## HSPB3 heat shock 27kDa protein 3 in Equus caballus

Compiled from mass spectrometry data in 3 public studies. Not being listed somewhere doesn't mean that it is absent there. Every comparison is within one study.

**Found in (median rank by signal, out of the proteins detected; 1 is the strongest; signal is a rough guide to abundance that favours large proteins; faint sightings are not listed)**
- left atrium | no. 450 of 3100 (3 studies, 370 to 810)
- right atrium | no. 590 of 3900 (2 studies, 330 to 850)
- left ventricle | no. 580 of 3600 (2 studies, 350 to 810)
- right ventricle | no. 880 of 4600 (1 study)